**Uncharacterized protein (At3g53560), Arabidopsis thaliana**

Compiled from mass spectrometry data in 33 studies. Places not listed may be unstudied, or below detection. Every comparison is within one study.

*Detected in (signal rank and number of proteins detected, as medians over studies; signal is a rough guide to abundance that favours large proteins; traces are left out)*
- whole plant  rank 1100 of 4600 (4 studies, 750 to 1900)
- shoot  rank 1400 of 4700 (2 studies, 910 to 1800)
- leaf  rank 1300 of 2800 (7 studies, 880 to 2000)
- seed  rank 1800 of 4400 (2 studies, 190 to 3300)
- seedling  rank 1800 of 4000 (13 studies, middle half 1300 to 2000)
- cultured cells  rank 2300 of 4700 (2 studies, 1500 to 3100)
- seedling (Arabidopsis thaliana with Actinacidiphila cocklensis)  rank 1600 of 2400 (1 study)

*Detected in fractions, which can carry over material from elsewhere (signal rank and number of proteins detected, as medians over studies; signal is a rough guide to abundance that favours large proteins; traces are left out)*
- cell suspension culture, soluble fraction  rank 1800 of 6000 (1 study)

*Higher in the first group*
- clpc1 mutant vs wild type — seedlings of Arabidopsis thaliana Col-0 — 1.5x (n=3)
- gun1-101 clpc1 double mutant (20 days) vs wild type (11 days) — seedlings of Arabidopsis thaliana Col-0 — 2.1x (n=3)
- 150 mM NaCl for 2 days vs untreated, in Col-0 — seedlings of Arabidopsis thaliana Col-0 — 2.7x (n=3)

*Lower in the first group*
- cycloheximide (24 h) vs no cycloheximide (24 h), wild type — 15-day-old Arabidopsis thaliana Col-0 seedlings grown on MS agar with 1% sucrose — 1.8x (n=5)
- carbon starvation vs control with carbon — Arabidopsis thaliana Col-0 plants — 1.8x (n=4)
- nitrogen starvation vs control with nitrogen — Arabidopsis thaliana Col-0 plants — 1.7x (n=4)
- nitrogen starvation vs control with nitrogen, in atg5 knockout — Arabidopsis thaliana plants — 1.8x (n=4)
- carbon starvation vs control with carbon, in atg7 knockout — Arabidopsis thaliana plants — 1.7x (n=4)
- carbon starvation vs control with carbon, in atg8 nine-gene mutant — Arabidopsis thaliana plants — 1.7x (n=4)

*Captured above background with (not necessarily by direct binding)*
- Tic22-TurboID vs no TurboID, Col-0, normal light — streptavidin pull-downs of biotinylated proteins from leaves of Arabidopsis thaliana plants — 8.8x (n=3)
- Tic22-TurboID vs no TurboID, Col-0, high light — streptavidin pull-downs of biotinylated proteins from leaves of Arabidopsis thaliana plants — 8.4x (n=3)